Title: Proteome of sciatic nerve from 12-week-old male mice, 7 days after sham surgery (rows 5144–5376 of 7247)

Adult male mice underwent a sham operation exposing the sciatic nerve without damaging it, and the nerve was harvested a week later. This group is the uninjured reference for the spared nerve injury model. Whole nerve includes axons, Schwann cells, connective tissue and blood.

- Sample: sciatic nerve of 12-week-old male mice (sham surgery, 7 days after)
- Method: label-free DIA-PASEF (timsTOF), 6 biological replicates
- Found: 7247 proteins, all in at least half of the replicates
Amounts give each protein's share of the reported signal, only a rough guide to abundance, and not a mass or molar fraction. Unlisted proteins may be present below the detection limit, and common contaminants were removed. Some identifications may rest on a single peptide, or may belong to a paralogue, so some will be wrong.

Hacl1 (2-hydroxyacyl-CoA lyase 1): 12 ppm; Becn1 (Beclin-1): 12 ppm; Paf1 (RNA polymerase II-associated factor 1 homolog): 12 ppm; Sh2b1 (SH2B adapter protein 1): 12 ppm; Hscb (Iron-sulfur cluster co-chaperone protein HscB): 12 ppm; Trappc2 (Trafficking protein particle complex subunit 2): 12 ppm; Tomm20 (Mitochondrial import receptor subunit TOM20 homolog): 12 ppm; Xrcc1 (DNA repair protein XRCC1): 12 ppm; Pstpip2 (Proline-serine-threonine phosphatase-interacting protein 2): 12 ppm; Mrpl47 (Large ribosomal subunit protein uL29m): 12 ppm; Nol7 (U3 small nucleolar RNA-associated protein NOL7): 12 ppm; Heatr5b (HEAT repeat-containing protein 5B): 12 ppm; Impa2 (Inositol monophosphatase 2): 12 ppm; Ptk2b (Protein-tyrosine kinase 2-beta): 12 ppm; Pkig (cAMP-dependent protein kinase inhibitor gamma): 12 ppm; Stim2 (Stromal interaction molecule 2): 12 ppm; Ttc39b (Tetratricopeptide repeat protein 39B): 12 ppm; Ptk7 (Inactive tyrosine-protein kinase 7): 12 ppm; Fbxw8 (F-box/WD repeat-containing protein 8): 12 ppm; Casp7 (Caspase-7): 12 ppm; Madd (MAP kinase-activating death domain protein): 12 ppm.
Pole3 (DNA polymerase epsilon subunit 3): 12 ppm; Smg9 (Nonsense-mediated mRNA decay factor SMG9): 12 ppm; Parl (Presenilin-associated rhomboid-like protein, mitochondrial): 12 ppm; Ssh2 (Protein phosphatase Slingshot homolog 2): 12 ppm; Nup43 (Nucleoporin Nup43): 12 ppm; Fto (Alpha-ketoglutarate-dependent dioxygenase FTO): 12 ppm; Ppp4r2 (Serine/threonine-protein phosphatase 4 regulatory subunit 2): 12 ppm; Crebbp/Ep300 (Histone lysine acetyltransferase CREBBP): 12 ppm; Utp18 (U3 small nucleolar RNA-associated protein 18 homolog): 12 ppm; Atp6v0a2 (V-type proton ATPase 116 kDa subunit a 2): 12 ppm; Trim72 (Tripartite motif-containing protein 72): 12 ppm; Exosc2 (Exosome complex component RRP4): 12 ppm; Exosc7 (Exosome complex exonuclease RRP42): 12 ppm; Fahd1 (Oxaloacetate tautomerase FAHD1, mitochondrial): 12 ppm; Leo1 (RNA polymerase-associated protein LEO1): 12 ppm; Dap3 (Small ribosomal subunit protein mS29): 12 ppm; Cog6 (Conserved oligomeric Golgi complex subunit 6): 12 ppm; Mpzl2 (Myelin protein zero-like protein 2): 12 ppm; Thoc5 (THO complex subunit 5 homolog): 12 ppm; Nup50 (Nuclear pore complex protein Nup50): 12 ppm; Mapk8 (Mitogen-activated protein kinase 8): 12 ppm.
Top3a/Top3b (DNA topoisomerase 3-alpha): 12 ppm; Snx8 (Sorting nexin-8): 12 ppm; Mid1ip1 (Mid1-interacting protein 1): 12 ppm; Exog (Nuclease EXOG, mitochondrial): 12 ppm; Fez1 (Fasciculation and elongation protein zeta-1): 12 ppm; Rph3a (Rabphilin-3A): 12 ppm; Myl6b (Myosin light chain 6B): 12 ppm; Efnb2 (Ephrin-B2): 12 ppm; Cd38 (ADP-ribosyl cyclase/cyclic ADP-ribose hydrolase 1): 12 ppm; Bag2 (BAG family molecular chaperone regulator 2): 12 ppm; Psmg3 (Proteasome assembly chaperone 3): 12 ppm; Ankrd40 (Ankyrin repeat domain-containing protein 40): 12 ppm; Prkab1 (5'-AMP-activated protein kinase subunit beta-1): 12 ppm; Sox10 (Transcription factor SOX-10): 12 ppm; Ptprm (Receptor-type tyrosine-protein phosphatase mu): 12 ppm; Maip1 (m-AAA protease-interacting protein 1, mitochondrial): 12 ppm; Hpf1 (Histone PARylation factor 1): 12 ppm; Sowahc (Ankyrin repeat domain-containing protein SOWAHC): 12 ppm; Gnl3 (Guanine nucleotide-binding protein-like 3): 12 ppm; Trappc10 (Trafficking protein particle complex subunit 10): 12 ppm; Pias1/Pias2 (E3 SUMO-protein ligase PIAS1): 12 ppm.
Fitm2 (Acyl-coenzyme A diphosphatase FITM2): 12 ppm; Pfkfb2 (6-phosphofructo-2-kinase/fructose-2,6-bisphosphatase 2): 11 ppm; Armcx2 (Armadillo repeat-containing X-linked protein 2): 11 ppm; Cnot2 (CCR4-NOT transcription complex subunit 2): 11 ppm; Ctnna2 (Catenin alpha-2): 11 ppm; Nvl (Nuclear valosin-containing protein-like): 11 ppm; Txnrd3 (Thioredoxin reductase 3): 11 ppm; Smco3 (Single-pass membrane and coiled-coil domain-containing protein 3): 11 ppm; Tanc2 (Protein TANC2): 11 ppm; Mad1l1 (Mitotic spindle assembly checkpoint protein MAD1): 11 ppm; Adam15 (Disintegrin and metalloproteinase domain-containing protein 15): 11 ppm; Tulp3 (Tubby-related protein 3): 11 ppm; Mrps2 (Small ribosomal subunit protein uS2m): 11 ppm; Adcy5/Adcy6 (Adenylate cyclase type 5): 11 ppm; Rbpms (RNA-binding protein with multiple splicing): 11 ppm; Arf2 (ADP-ribosylation factor 2): 11 ppm; Mycbp (c-Myc-binding protein): 11 ppm; Mcl1 (Induced myeloid leukemia cell differentiation protein Mcl-1 homolog): 11 ppm; Wdr12 (Ribosome biogenesis protein WDR12): 11 ppm; Celsr3 (Cadherin EGF LAG seven-pass G-type receptor 3): 11 ppm; Polr1c (DNA-directed RNA polymerases I and III subunit RPAC1): 11 ppm.
Kif1c (Kinesin-like protein KIF1C): 11 ppm; Gfra2 (GDNF family receptor alpha-2): 11 ppm; Supt6h (Transcription elongation factor SPT6): 11 ppm; Parp14 (Protein mono-ADP-ribosyltransferase PARP14): 11 ppm; Phax (Phosphorylated adapter RNA export protein): 11 ppm; Eln (Elastin): 11 ppm; Arhgap27 (Rho GTPase-activating protein 27): 11 ppm; Rhot2 (Mitochondrial Rho GTPase 2): 11 ppm; Mlst8 (Target of rapamycin complex subunit LST8): 11 ppm; Rab39b (Ras-related protein Rab-39B): 11 ppm; Ebf1/Ebf2/Ebf3/… (Transcription factor COE1): 11 ppm; Trmt10c (tRNA methyltransferase 10 homolog C): 11 ppm; Rgp1 (RAB6A-GEF complex partner protein 2): 11 ppm; Arl15 (ADP-ribosylation factor-like protein 15): 11 ppm; Atp6ap2 (Renin receptor): 11 ppm; Rmnd5a (E3 ubiquitin-protein ligase RMND5A): 11 ppm; Heatr5a (HEAT repeat-containing protein 5A): 11 ppm; Hat1 (Histone acetyltransferase type B catalytic subunit): 11 ppm; Hexim1 (Protein HEXIM1): 11 ppm; Acot8 (Acyl-coenzyme A thioesterase 8): 11 ppm; Nat10 (RNA cytidine acetyltransferase): 11 ppm.
Pcif1 (mRNA (2'-O-methyladenosine-N(6)-)-methyltransferase): 11 ppm; Pck1 (Phosphoenolpyruvate carboxykinase, cytosolic [GTP]): 11 ppm; Spon1 (Spondin-1): 11 ppm; Zfyve1 (Zinc finger FYVE domain-containing protein 1): 11 ppm; Arhgef10l (Rho guanine nucleotide exchange factor 10-like protein): 11 ppm; Cwc22 (Pre-mRNA-splicing factor CWC22 homolog): 11 ppm; Irf2bpl (Probable E3 ubiquitin-protein ligase IRF2BPL): 11 ppm; Dpep2 (Dipeptidase 2): 11 ppm; Wdr18 (WD repeat-containing protein 18): 11 ppm; Tmbim6 (Bax inhibitor 1): 11 ppm; Ints3 (Integrator complex subunit 3): 11 ppm; Atpaf1 (ATP synthase mitochondrial F1 complex assembly factor 1): 11 ppm; Adgrf5 (Adhesion G protein-coupled receptor F5): 11 ppm; Plekhg5 (Pleckstrin homology domain-containing family G member 5): 11 ppm; Tor1b (Torsin-1B): 11 ppm; Tubgcp3 (Gamma-tubulin complex component 3): 11 ppm; Pde2a (cGMP-dependent 3',5'-cyclic phosphodiesterase): 11 ppm; Kcnj13 (Inward rectifier potassium channel 13): 11 ppm; Cyth3 (Cytohesin-3): 11 ppm; Pum3 (Pumilio homolog 3): 11 ppm; Thg1l (Probable tRNA(His) guanylyltransferase): 11 ppm.
Psmg4 (Proteasome assembly chaperone 4): 11 ppm; Nop10 (H/ACA ribonucleoprotein complex subunit 3): 11 ppm; Saal1 (Protein SAAL1): 11 ppm; Nudt16l1 (Tudor-interacting repair regulator protein): 11 ppm; Washc3 (WASH complex subunit 3): 11 ppm; Igfbp4 (Insulin-like growth factor-binding protein 4): 11 ppm; Uvrag (UV radiation resistance-associated protein): 11 ppm; Camp (Cathelicidin antimicrobial peptide): 11 ppm; Mgp (Matrix Gla protein): 11 ppm; Dmxl1 (DmX-like protein 1): 11 ppm; Rtn4rl2 (Reticulon-4 receptor-like 2): 11 ppm; Ccdc88a (Girdin): 11 ppm; D8Ertd738e (Leydig cell tumor 10 kDa protein homolog): 11 ppm; Rnasel (2-5A-dependent ribonuclease): 11 ppm; Oasl2 (2'-5'-oligoadenylate synthase-like protein 2): 11 ppm; Nelfcd (Negative elongation factor D): 11 ppm; Mill2 (MHC class I-like protein MILL2): 11 ppm; Galnt12 (Polypeptide N-acetylgalactosaminyltransferase 12): 11 ppm; Atg2b (Autophagy-related protein 2 homolog B): 11 ppm; Wdr45 (WD repeat domain phosphoinositide-interacting protein 4): 11 ppm; Chchd2 (Coiled-coil-helix-coiled-coil-helix domain-containing protein 2): 11 ppm.
Vkorc1l1 (Vitamin K epoxide reductase complex subunit 1-like protein 1): 11 ppm; Akap8 (A-kinase anchor protein 8): 11 ppm; Ldlrap1 (Low density lipoprotein receptor adapter protein 1): 11 ppm; Dtx3 (Probable E3 ubiquitin-protein ligase DTX3): 11 ppm; Mt-Cyb (Cytochrome b): 11 ppm; Ptn (Pleiotrophin): 11 ppm; Tmem120a (Transmembrane protein 120A): 11 ppm; Nav1 (Neuron navigator 1): 11 ppm; Mtif2 (Translation initiation factor IF-2, mitochondrial): 11 ppm; Pno1 (RNA-binding protein PNO1): 11 ppm; Rprd1a/Rprd1b (Regulation of nuclear pre-mRNA domain-containing protein 1A): 11 ppm; Zfyve21 (Zinc finger FYVE domain-containing protein 21): 11 ppm; Bcl10 (B-cell lymphoma/leukemia 10): 11 ppm; Tmod4 (Tropomodulin-4): 11 ppm; Rfc5 (Replication factor C subunit 5): 11 ppm; Hdac4 (Histone deacetylase 4): 11 ppm; Cox17 (Cytochrome c oxidase copper chaperone): 11 ppm; Commd5 (COMM domain-containing protein 5): 11 ppm; Ncor2 (Nuclear receptor corepressor 2): 11 ppm; Cops7b (COP9 signalosome complex subunit 7b): 11 ppm; Uck1/Uck2 (Uridine-cytidine kinase 1): 11 ppm.
Atp9b (Probable phospholipid-transporting ATPase IIB): 11 ppm; Pcyt1b (Choline-phosphate cytidylyltransferase B): 11 ppm; Mrps16 (Small ribosomal subunit protein bS16m): 11 ppm; Cnst (Consortin): 11 ppm; Scn9a (Sodium channel protein type 9 subunit alpha): 11 ppm; Mcat (Malonyl-CoA-acyl carrier protein transacylase, mitochondrial): 11 ppm; Dock8 (Dedicator of cytokinesis protein 8): 11 ppm; Smad1/Smad5 (Mothers against decapentaplegic homolog 1): 11 ppm; Naa30 (N-alpha-acetyltransferase 30): 11 ppm; Ctdp1 (RNA polymerase II subunit A C-terminal domain phosphatase): 11 ppm; Adap2 (Arf-GAP with dual PH domain-containing protein 2): 11 ppm; Sdk1 (Protein sidekick-1): 11 ppm; Tomm40l (Mitochondrial import receptor subunit TOM40B): 11 ppm; Timm8a1/Timm8a2 (Mitochondrial import inner membrane translocase subunit Tim8 A): 11 ppm; Gtf2b (Transcription initiation factor IIB): 11 ppm; Ubac1 (Ubiquitin-associated domain-containing protein 1): 11 ppm; Cmklr1 (Chemerin-like receptor 1): 11 ppm; Lman2l (VIP36-like protein): 11 ppm; Cd99l2 (CD99 antigen-like protein 2): 11 ppm; Mycbp2 (E3 ubiquitin-protein ligase MYCBP2): 11 ppm; Ldlr (Low-density lipoprotein receptor): 11 ppm.
Efr3b (Protein EFR3 homolog B): 11 ppm; Pgap1 (GPI inositol-deacylase): 11 ppm; Gtf3c5 (General transcription factor 3C polypeptide 5): 11 ppm; Vps8 (Vacuolar protein sorting-associated protein 8 homolog): 11 ppm; Ift122 (Intraflagellar transport protein 122 homolog): 11 ppm; Fmnl3 (Formin-like protein 3): 11 ppm; Nifk (MKI67 FHA domain-interacting nucleolar phosphoprotein): 11 ppm; Ankrd46 (Ankyrin repeat domain-containing protein 46): 11 ppm; Tapt1 (Transmembrane anterior posterior transformation protein 1): 11 ppm; Col8a1 (Collagen alpha-1(VIII) chain): 11 ppm; Vasn (Vasorin): 11 ppm; Mapk12 (Mitogen-activated protein kinase 12): 11 ppm; Ehbp1l1 (EH domain-binding protein 1-like protein 1): 11 ppm; Lsg1 (Large subunit GTPase 1 homolog): 11 ppm; Lcat (Phosphatidylcholine-sterol acyltransferase): 11 ppm; Fyb1 (FYN-binding protein 1): 11 ppm; Faah (Fatty-acid amide hydrolase 1): 11 ppm; Col26a1 (Collagen alpha-1(XXVI) chain): 11 ppm; Xrcc4 (DNA repair protein XRCC4): 11 ppm; Kiaa2013 (Uncharacterized protein KIAA2013): 11 ppm; Nptx1 (Neuronal pentraxin-1): 11 ppm.
Dgat1 (Diacylglycerol O-acyltransferase 1): 11 ppm; Scn4b (Sodium channel regulatory subunit beta-4): 11 ppm; Coq6 (Ubiquinone biosynthesis monooxygenase COQ6, mitochondrial): 11 ppm; Krt19 (Keratin, type I cytoskeletal 19): 11 ppm; Fez2 (Fasciculation and elongation protein zeta-2): 11 ppm; Camsap2 (Calmodulin-regulated spectrin-associated protein 2): 11 ppm; Tpbg (Trophoblast glycoprotein): 11 ppm; Mrpl21 (Large ribosomal subunit protein bL21m): 11 ppm; Plekha1 (Pleckstrin homology domain-containing family A member 1): 11 ppm; Tlr3 (Toll-like receptor 3): 11 ppm; Rapgef2 (Rap guanine nucleotide exchange factor 2): 11 ppm; Clcn5 (H(+)/Cl(-) exchange transporter 5): 11 ppm; Pde1a (Dual specificity calcium/calmodulin-dependent 3',5'-cyclic nucleotide phosphodiesterase 1A): 11 ppm; Pus7 (Pseudouridylate synthase 7 homolog): 11 ppm; Arhgap21 (Rho GTPase-activating protein 21): 11 ppm; Stk11 (Serine/threonine-protein kinase STK11): 11 ppm; Aplp2 (Amyloid beta precursor like protein 2): 11 ppm; Ifngr1 (Interferon gamma receptor 1): 11 ppm; Phaf1 (Phagosome assembly factor 1): 11 ppm; Zfyve27 (Protrudin): 11 ppm; Rfx1/Rfx2 (MHC class II regulatory factor RFX1): 11 ppm.
Tsr1 (Pre-rRNA-processing protein TSR1 homolog): 11 ppm; Alox15 (Polyunsaturated fatty acid lipoxygenase ALOX15): 11 ppm.